FBLIM1 Filamin binding LIM protein 1, Sus scrofa [F1SUU4]

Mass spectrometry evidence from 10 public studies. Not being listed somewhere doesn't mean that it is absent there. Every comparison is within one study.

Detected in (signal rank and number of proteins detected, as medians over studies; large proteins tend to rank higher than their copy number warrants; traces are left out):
artery — no. 50 of 2100 (1 study)
glomerulus — no. 800 of 1400 (1 study)
granulosa cells — no. 1500 of 4300 (1 study)
lung upper lobe — no. 1500 of 2900 (1 study)
anterior pituitary cells — no. 2300 of 6400 (1 study)
lung — no. 2000 of 4600 (1 study)
lung lower lobe — no. 1700 of 3200 (1 study)
lung — no. 3000 of 6100 (1 study)
pancreas — no. 4200 of 6000 (1 study)
pancreatic ductal organoids — no. 5300 of 8300 (1 study)

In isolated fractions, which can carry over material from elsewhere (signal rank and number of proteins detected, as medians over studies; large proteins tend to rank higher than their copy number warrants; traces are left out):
artery, decellularized extracellular matrix — no. 68 of 2400 (1 study)

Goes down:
6 months vs 0 months old, large-body Lijiang pigs, in longissimus dorsi muscle of large-body Lijiang pigs: 2.2-fold (n=3)
6 months vs 0 months old, small-body Lijiang pigs, in longissimus dorsi muscle of small-body Lijiang pigs: 2.7-fold (n=3)